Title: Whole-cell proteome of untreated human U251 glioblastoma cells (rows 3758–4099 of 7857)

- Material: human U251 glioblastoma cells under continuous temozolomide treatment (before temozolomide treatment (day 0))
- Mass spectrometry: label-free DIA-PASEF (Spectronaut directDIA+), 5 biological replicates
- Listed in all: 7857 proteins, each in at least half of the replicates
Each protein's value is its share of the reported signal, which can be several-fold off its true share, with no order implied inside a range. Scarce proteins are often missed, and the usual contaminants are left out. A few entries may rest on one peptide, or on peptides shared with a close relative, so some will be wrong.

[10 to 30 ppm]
- ABHD11 sn-1-specific diacylglycerol lipase ABHD11
- ABR Active breakpoint cluster region-related protein
- ADD3 Gamma-adducin
- ADGRL2 Adhesion G protein-coupled receptor L2
- AFF4 AF4/FMR2 family member 4
- AGAP3 Arf-GAP with GTPase, ANK repeat and PH domain-containing protein 3
- AGK Acylglycerol kinase, mitochondrial
- AGPAT4 1-acyl-sn-glycerol-3-phosphate acyltransferase delta
- AKAP11 A-kinase anchor protein 11
- ANAPC7 Anaphase-promoting complex subunit 7
- ANO6 Anoctamin-6
- APOOL MICOS complex subunit MIC27
- ARHGAP26 Rho GTPase-activating protein 26
- ARHGEF18 Rho guanine nucleotide exchange factor 18
- ARHGEF40 Rho guanine nucleotide exchange factor 40
- ARID1B AT-rich interactive domain-containing protein 1B
- ARMC8 Armadillo repeat-containing protein 8
- ARRDC1 Arrestin domain-containing protein 1
- ARSB Arylsulfatase B
- ATG4B Cysteine protease ATG4B
- ATG5 Autophagy protein 5
- ATP2C1 Calcium-transporting ATPase type 2C member 1
- ATP6V0A1 V-type proton ATPase 116 kDa subunit a 1
- AVL9 Late secretory pathway protein AVL9 homolog
- BAIAP2L1 BAR/IMD domain-containing adapter protein 2-like 1
- BAZ1A Bromodomain adjacent to zinc finger domain protein 1A
- BCL7B B-cell CLL/lymphoma 7 protein family member B
- BID BH3-interacting domain death agonist
- BIRC2 Baculoviral IAP repeat-containing protein 2
- BPGM Bisphosphoglycerate mutase
- C1QTNF1 Complement C1q tumor necrosis factor-related protein 1
- C2orf49 Ashwin
- CADM1 Cell adhesion molecule 1
- CAPN7 Calpain-7
- CARMIL1 F-actin-uncapping protein LRRC16A
- CASK Peripheral plasma membrane protein CASK
- CASP3 Caspase-3
- CBX8 Chromobox protein homolog 8
- CCDC51 Mitochondrial potassium channel
- CCDC59 Thyroid transcription factor 1-associated protein 26
- CDC42EP4 Cdc42 effector protein 4
- CDCA8 Borealin
- CDK5RAP1 Mitochondrial tRNA methylthiotransferase CDK5RAP1
- CDK9 Cyclin-dependent kinase 9
- CDKAL1 Threonylcarbamoyladenosine tRNA methylthiotransferase
- CEP97 Centrosomal protein of 97 kDa
- CERS5 Ceramide synthase 5
- CERT1 Ceramide transfer protein
- CETN2 Centrin-2
- CHD2 Chromodomain-helicase-DNA-binding protein 2
- CHID1 Chitinase domain-containing protein 1
- CLIP2 CAP-Gly domain-containing linker protein 2
- CLK3 Dual specificity protein kinase CLK3
- CMSS1 Protein CMSS1
- CNOT2 CCR4-NOT transcription complex subunit 2
- COA4 Cytochrome c oxidase assembly factor 4 homolog, mitochondrial
- COG6 Conserved oligomeric Golgi complex subunit 6
- COG8 Conserved oligomeric Golgi complex subunit 8
- CPS1 Carbamoyl-phosphate synthase [ammonia], mitochondrial
- CPSF4 Cleavage and polyadenylation specificity factor subunit 4
- CREB1 Cyclic AMP-responsive element-binding protein 1
- CRMP1 Dihydropyrimidinase-related protein 1
- CTTNBP2NL CTTNBP2 N-terminal-like protein
- CYB561D2 Transmembrane reductase CYB561D2
- DBR1 Lariat debranching enzyme
- DCAF11 DDB1- and CUL4-associated factor 11
- DDX10 Probable ATP-dependent RNA helicase DDX10
- DDX20 Probable ATP-dependent RNA helicase DDX20
- DHRS1 Dehydrogenase/reductase SDR family member 1
- DHTKD1 2-oxoadipate dehydrogenase complex component E1
- DNM1 Dynamin-1
- DOCK1 Dedicator of cytokinesis protein 1
- DOCK10 Dedicator of cytokinesis protein 10
- DOP1B Protein DOP1B
- DPCD Protein DPCD
- DTX3L E3 ubiquitin-protein ligase DTX3L
- DUS2 tRNA-dihydrouridine(20) synthase [NAD(P)+]-like
- DUSP3 Dual specificity protein phosphatase 3
- DVL2 Segment polarity protein dishevelled homolog DVL-2
- EGLN1 Egl nine homolog 1
- EHD2 EH domain-containing protein 2
- ELMO2 Engulfment and cell motility protein 2
- ELOA Elongin-A
- ESF1 ESF1 homolog
- EVA1A Protein eva-1 homolog A
- FADS1 Acyl-CoA (8-3)-desaturase
- FAM111B Serine protease FAM111B
- FAM168B Myelin-associated neurite-outgrowth inhibitor
- FAM169A Soluble lamin-associated protein of 75 kDa
- FAM91A1 Protein FAM91A1
- FASTKD5 FAST kinase domain-containing protein 5, mitochondrial
- FBXL12 F-box/LRR-repeat protein 12
- FBXL18 F-box/LRR-repeat protein 18
- FBXO17 F-box only protein 17
- FBXO28 F-box only protein 28
- FBXO3 F-box only protein 3
- FGF2 Fibroblast growth factor 2
- FKBP15 FK506-binding protein 15
- FKBP7 Peptidyl-prolyl cis-trans isomerase FKBP7
- FNDC3A Fibronectin type-III domain-containing protein 3A
- FPGT Fucose-1-phosphate guanylyltransferase
- GBA2 Non-lysosomal glucosylceramidase
- GBP1 Guanylate-binding protein 1
- GCFC2 Intron Large complex component GCFC2
- GGPS1 Geranylgeranyl pyrophosphate synthase
- GNB1L Guanine nucleotide-binding protein subunit beta-like protein 1
- GRAMD1A Protein Aster-A
- GRK2 Beta-adrenergic receptor kinase 1
- GSTCD Glutathione S-transferase C-terminal domain-containing protein
- HDAC7 Histone deacetylase 7
- HIP1R Huntingtin-interacting protein 1-related protein
- HPS6 BLOC-2 complex member HPS6
- ICE1 Little elongation complex subunit 1
- IFT25 Intraflagellar transport protein 25 homolog
- IGFBP7 Insulin-like growth factor-binding protein 7
- IGSF3 Immunoglobulin superfamily member 3
- INCENP Inner centromere protein
- INTS1 Integrator complex subunit 1
- INTS10 Integrator complex subunit 10
- INTS4 Integrator complex subunit 4
- IQSEC1 IQ motif and SEC7 domain-containing protein 1
- ITCH E3 ubiquitin-protein ligase Itchy homolog
- JPT1 Jupiter microtubule associated homolog 1
- KBTBD2 Kelch repeat and BTB domain-containing protein 2
- KCTD5 BTB/POZ domain-containing protein KCTD5
- KDM5C Lysine-specific demethylase 5C
- KIF21A Kinesin-like protein KIF21A
- KIF24 Kinesin-like protein KIF24
- LACTB2 Endoribonuclease LACTB2
- LGALSL Galectin-related protein
- LIMD1 LIM domain-containing protein 1
- LIPA Lysosomal acid lipase/cholesteryl ester hydrolase
- LPCAT3 Lysophospholipid acyltransferase 5
- LRRC14 Leucine-rich repeat-containing protein 14
- LTN1 E3 ubiquitin-protein ligase listerin
- LTV1 Protein LTV1 homolog
- MAEA E3 ubiquitin-protein transferase MAEA
- MAPK12 Mitogen-activated protein kinase 12
- MAPK14 Mitogen-activated protein kinase 14
- MAPK9 Mitogen-activated protein kinase 9
- MCRIP1 Mapk-regulated corepressor-interacting protein 1
- MEAF6 Chromatin modification-related protein MEAF6
- MED12 Mediator of RNA polymerase II transcription subunit 12
- MED15 Mediator of RNA polymerase II transcription subunit 15
- MED23 Mediator of RNA polymerase II transcription subunit 23
- MED6 Mediator of RNA polymerase II transcription subunit 6
- METTL1 tRNA (guanine-N(7)-)-methyltransferase
- METTL2B tRNA N(3)-cytidine methyltransferase METTL2B
- MFSD10 Major facilitator superfamily domain-containing protein 10
- MINDY3 Ubiquitin carboxyl-terminal hydrolase MINDY-3
- MKLN1 Muskelin
- MKRN2 E3 ubiquitin-protein ligase makorin-2
- MLST8 Target of rapamycin complex subunit LST8
- MOCS3 Adenylyltransferase and sulfurtransferase MOCS3
- MORF4L1 Mortality factor 4-like protein 1
- MRPL2 Large ribosomal subunit protein uL2m
- MSL1 Male-specific lethal 1 homolog
- MSRB2 Methionine-R-sulfoxide reductase B2, mitochondrial
- MTMR2 Phosphatidylinositol-3,5-bisphosphate 3-phosphatase MTMR2
- MUS81 Structure-specific endonuclease subunit MUS81
- MVP Major vault protein
- MYBPC2 Myosin-binding protein C, fast-type
- MYORG Myogenesis-regulating glycosidase
- NAA20 N-alpha-acetyltransferase 20
- NACC1 Nucleus accumbens-associated protein 1
- NARS2 Asparaginyl-tRNA synthetase
- NAXD ATP-dependent (S)-NAD(P)H-hydrate dehydratase
- NCAPD3 Condensin-2 complex subunit D3
- NCOA7 Nuclear receptor coactivator 7
- NDUFA1 NADH dehydrogenase [ubiquinone] 1 alpha subcomplex subunit 1
- NDUFAF1 Complex I intermediate-associated protein 30, mitochondrial
- NDUFS3 NADH dehydrogenase [ubiquinone] iron-sulfur protein 3, mitochondrial
- NEDD1 Protein NEDD1
- NELFB Negative elongation factor B
- NELFE Negative elongation factor E
- NFIX Nuclear factor 1 X-type
- NFKB1 Nuclear factor NF-kappa-B p105 subunit
- NFU1 NFU1 iron-sulfur cluster scaffold homolog, mitochondrial
- NHEJ1 Non-homologous end-joining factor 1
- NOL7 U3 small nucleolar RNA-associated protein NOL7
- NOP10 H/ACA ribonucleoprotein complex subunit 3
- NOTCH2 Neurogenic locus notch homolog protein 2
- NR2C2 Nuclear receptor subfamily 2 group C member 2
- NRBP2 Nuclear receptor-binding protein 2
- NSMCE2 E3 SUMO-protein ligase NSE2
- NSRP1 Nuclear speckle splicing regulatory protein 1
- NUB1 NEDD8 ultimate buster 1
- NUP62 Nuclear pore glycoprotein p62
- OPA3 Optic atrophy 3 protein
- OSBPL3 Oxysterol-binding protein-related protein 3
- OSBPL6 Oxysterol-binding protein-related protein 6
- PARD6B Partitioning defective 6 homolog beta
- PARG Poly(ADP-ribose) glycohydrolase
- PBXIP1 Pre-B-cell leukemia transcription factor-interacting protein 1
- PCBD2 Pterin-4-alpha-carbinolamine dehydratase 2
- PCBP4 Poly(rC)-binding protein 4
- PDCL Phosducin-like protein
- PDXK Pyridoxal kinase
- PHF3 PHD finger protein 3
- PHF8 Histone lysine demethylase PHF8
- PLCD3 1-phosphatidylinositol 4,5-bisphosphate phosphodiesterase delta-3
- PLEKHA2 Pleckstrin homology domain-containing family A member 2
- PLEKHF2 Pleckstrin homology domain-containing family F member 2
- PLPP2 Phospholipid phosphatase 2
- PLXNA1 Plexin-A1
- POLG DNA polymerase subunit gamma-1
- POLR3F DNA-directed RNA polymerase III subunit RPC6
- POM121C Nuclear envelope pore membrane protein POM 121C
- POMP Proteasome maturation protein
- PPIH Peptidyl-prolyl cis-trans isomerase H
- PPOX Protoporphyrinogen oxidase
- PPP6R2 Serine/threonine-protein phosphatase 6 regulatory subunit 2
- PREPL Prolyl endopeptidase-like
- PUM2 Pumilio homolog 2
- PURB Transcriptional regulator protein Pur-beta
- PVR Poliovirus receptor
- PXN Paxillin
- QSER1 Glutamine and serine-rich protein 1
- QSOX2 Sulfhydryl oxidase 2
- QTRT2 Queuine tRNA-ribosyltransferase accessory subunit 2
- RAB9B Ras-related protein Rab-9B
- RABAC1 Prenylated Rab acceptor protein 1
- RABEP2 Rab GTPase-binding effector protein 2
- RAMAC RNA guanine-N7 methyltransferase activating subunit
- RBMS2 RNA-binding motif, single-stranded-interacting protein 2
- RCOR3 REST corepressor 3
- RECQL4 ATP-dependent DNA helicase Q4
- REPS1 RalBP1-associated Eps domain-containing protein 1
- RHPN2 Rhophilin-2
- RIMOC1 RAB7A-interacting MON1-CCZ1 complex subunit 1
- RIPOR1 Rho family-interacting cell polarization regulator 1
- RNF10 E3 ubiquitin-protein ligase RNF10
- RNF113A E3 ubiquitin-protein ligase RNF113A
- RNF185 E3 ubiquitin-protein ligase RNF185
- RNGTT mRNA-capping enzyme
- ROM1 Rod outer segment membrane protein 1
- RPE Ribulose-phosphate 3-epimerase
- RPTOR Regulatory-associated protein of mTOR
- RRAGC Ras-related GTP-binding protein C
- RRP15 RRP15-like protein
- RSRC2 Arginine/serine-rich coiled-coil protein 2
- RTN1 Reticulon-1
- RWDD4 RWD domain-containing protein 4
- SACS Sacsin
- SARS2 Serine--tRNA ligase, mitochondrial
- SATB1 DNA-binding protein SATB1
- SDHC Succinate dehydrogenase cytochrome b560 subunit, mitochondrial
- SEC24B Protein transport protein Sec24B
- SEC24D Protein transport protein Sec24D
- SERPINF1 Pigment epithelium-derived factor
- SETD2 Histone-lysine N-methyltransferase SETD2
- SGTB Small glutamine-rich tetratricopeptide repeat-containing protein beta
- SHPRH E3 ubiquitin-protein ligase SHPRH
- SIRT5 NAD-dependent protein deacylase sirtuin-5, mitochondrial
- SLAIN1 SLAIN motif-containing protein 1
- SLC25A25 Mitochondrial adenyl nucleotide antiporter SLC25A25
- SLC41A3 Solute carrier family 41 member 3
- SLC7A11 Cystine/glutamate transporter
- SLMAP Sarcolemmal membrane-associated protein
- SLU7 Pre-mRNA-splicing factor SLU7
- SMAP1 Stromal membrane-associated protein 1
- SMARCD1 SWI/SNF-related matrix-associated actin-dependent regulator of chromatin subfamily D member 1
- SMG8 Nonsense-mediated mRNA decay factor SMG8
- SMYD5 Protein-lysine N-trimethyltransferase SMYD5
- SPC25 Kinetochore protein Spc25
- SPRYD4 SPRY domain-containing protein 4
- SRC Proto-oncogene tyrosine-protein kinase Src
- SRGAP2 SLIT-ROBO Rho GTPase-activating protein 2
- STARD13 StAR-related lipid transfer protein 13
- STEEP1 STING ER exit protein
- STOM Stomatin
- STXBP1 Syntaxin-binding protein 1
- SYNJ2 Synaptojanin-2
- TAF2 Transcription initiation factor TFIID subunit 2
- TAF6L TAF6-like RNA polymerase II p300/CBP-associated factor-associated factor 65 kDa subunit 6L
- TAF7 Transcription initiation factor TFIID subunit 7
- TBC1D10B TBC1 domain family member 10B
- TBC1D13 TBC1 domain family member 13
- TBC1D5 TBC1 domain family member 5
- TENT4B Terminal nucleotidyltransferase 4B
- THUMPD1 THUMP domain-containing protein 1
- THYN1 Thymocyte nuclear protein 1
- TIMELESS Protein timeless homolog
- TJP2 Tight junction protein 2
- TKFC Triokinase/FMN cyclase
- TLN2 Talin-2
- TMCC1 Transmembrane and coiled-coil domains protein 1
- TMEM19 Transmembrane protein 19
- TMEM209 Transmembrane protein 209
- TMEM33 Transmembrane protein 33
- TMEM87A Transmembrane protein 87A
- TNIP1 TNFAIP3-interacting protein 1
- TNPO3 Transportin-3
- TOLLIP Toll-interacting protein
- TOR1A Torsin-1A
- TRAM2 Translocating chain-associated membrane protein 2
- TRAPPC13 Trafficking protein particle complex subunit 13
- TRIM24 Transcription intermediary factor 1-alpha
- TRIM27 Zinc finger protein RFP
- TRIM47 E3 ubiquitin-protein ligase TRIM47
- TRIM56 E3 ubiquitin-protein ligase TRIM56
- TRIO Triple functional domain protein
- TSR2 Pre-rRNA-processing protein TSR2 homolog
- TTC9C Tetratricopeptide repeat protein 9C
- TTK Dual specificity protein kinase TTK
- TWSG1 Twisted gastrulation protein homolog 1
- UBAC1 Ubiquitin-associated domain-containing protein 1
- UBE4B Ubiquitin conjugation factor E4 B
- UBQLN4 Ubiquilin-4
- UPF3B Regulator of nonsense transcripts 3B
- UQCC5 Ubiquinol-cytochrome c reductase complex assembly factor 5
- URB1 Nucleolar pre-ribosomal-associated protein 1
- USF2 Upstream stimulatory factor 2
- USP28 Ubiquitin carboxyl-terminal hydrolase 28
- UTP11 Probable U3 small nucleolar RNA-associated protein 11
- VCAN Versican core protein
- VKORC1L1 Vitamin K epoxide reductase complex subunit 1-like protein 1
- VLDLR Very low-density lipoprotein receptor
- VMP1 Vacuole membrane protein 1
- VPS33B Vacuolar protein sorting-associated protein 33B
- VPS37B Vacuolar protein sorting-associated protein 37B
- VPS53 Vacuolar protein sorting-associated protein 53 homolog
- VRK1 Serine/threonine-protein kinase VRK1
- WBP4 WW domain-binding protein 4
- XRCC4 DNA repair protein XRCC4
- ZBTB45 Zinc finger and BTB domain-containing protein 45
- ZC3H11A Zinc finger CCCH domain-containing protein 11A
- ZC3H4 Zinc finger CCCH domain-containing protein 4
- ZCCHC10 Zinc finger CCHC domain-containing protein 10
- ZFAND6 AN1-type zinc finger protein 6
- ZFP91 E3 ubiquitin-protein ligase ZFP91
- ZFTRAF1 Zinc finger TRAF-type-containing protein 1
- ZFYVE16 Zinc finger FYVE domain-containing protein 16
- ZNF143 Zinc finger protein 143
- ZNF148 Zinc finger protein 148
- ZNF346 Zinc finger protein 346
- ZNF462 Zinc finger protein 462
- ZNF525 Zinc finger protein 525
- ZNF768 Zinc finger protein 768
- ZNRD2 Protein ZNRD2
- ZWILCH Protein zwilch homolog
- ZZEF1 Zinc finger ZZ-type and EF-hand domain-containing protein 1